# RPS13 Small ribosomal subunit protein uS15, Sus scrofa

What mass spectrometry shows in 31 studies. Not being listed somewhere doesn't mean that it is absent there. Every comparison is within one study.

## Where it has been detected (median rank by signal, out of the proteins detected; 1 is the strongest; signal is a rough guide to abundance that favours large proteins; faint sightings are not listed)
pancreatic ductal organoids [no. 250 of 8300 (1 study)]
IPEC-J2 cells (Sus scrofa with Salmonella enterica) [no. 160 of 2100 (1 study)]
pancreas [no. 310 of 6500 (2 studies, 150 to 460)]
jejunum (Sus scrofa domesticus with Porcine epidemic diarrhea virus) [no. 140 of 1300 (1 study)]
proximal colon [no. 240 of 3500 (1 study)]
cecum [no. 250 of 3500 (1 study)]
duodenum [no. 290 of 3500 (1 study)]
lung [no. 390 of 6100 (1 study)]
IPEC-J2 cells [no. 240 of 2000 (1 study)]
distal colon [no. 320 of 3200 (1 study)]
jejunum [no. 230 of 1300 (1 study)]
left ventricle [no. 460 of 5000 (1 study)]
left atrium [no. 470 of 5200 (1 study)]
liver [no. 430 of 3700 (2 studies, 360 to 500)]
heart left ventricle [no. 420 of 3500 (1 study)]
right atrium [no. 510 of 5200 (1 study)]
peripheral blood mononuclear cells [no. 400 of 2800 (1 study)]
stomach pylorus [no. 420 of 3000 (1 study)]
right ventricle [no. 550 of 5000 (1 study)]
jejunum [no. 560 of 3500 (1 study)]
breast [no. 470 of 2200 (1 study)]
kidney [no. 580 of 3300 (1 study)]
stomach fundus [no. 500 of 2400 (1 study)]
lung [no. 740 of 4600 (1 study)]
heart [no. 540 of 2400 (1 study)]
longissimus dorsi muscle [no. 850 of 5100 (1 study)]
airway leukocytes [no. 600 of 2400 (1 study)]
caudate nucleus [no. 880 of 5100 (1 study)]
articular cartilage [no. 290 of 520 (1 study)]
ileum [no. 840 of 3300 (1 study)]
cerebral cortex [no. 1100 of 4600 (1 study)]
endometrium [no. 1300 of 5100 (1 study)]
skeletal muscle [no. 1000 of 3000 (1 study)]
artery [no. 890 of 2100 (1 study)]
granulosa cells [no. 1300 of 3700 (2 studies, 1100 to 1500)]
anterior pituitary cells [no. 2000 of 6400 (1 study)]
lung lower lobe [no. 1700 of 3200 (1 study)]
lung upper lobe [no. 1600 of 2900 (1 study)]

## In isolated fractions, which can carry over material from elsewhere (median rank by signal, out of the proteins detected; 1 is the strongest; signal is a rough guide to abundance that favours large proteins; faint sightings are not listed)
liver, microsomes [no. 56 of 1800 (1 study)]
liver, microsomes [no. 110 of 1600 (1 study)]
small intestine, extracellular matrix [no. 130 of 700 (1 study)]
small intestine, decellularized extracellular matrix [no. 160 of 730 (1 study)]

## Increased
jejunum of 7-day-old piglets | PEDV infection vs uninfected control | 1.6x (n=7)
liver microsomes of Göttingen minipigs | postnatal day 7 vs adult | 1.8x (n=4)
liver microsomes of Göttingen minipigs | postnatal day 3 vs adult | 1.9x (n=4)
liver microsomes of Göttingen minipigs | postnatal day 1 vs adult | 1.9x (n=4)
liver microsomes of Göttingen minipigs | gestational day 108 vs adult | 2x (n=4)

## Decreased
backfat of Ningxiang barrow pigs | 240 days vs 60 days of age | 1.3x (n=3)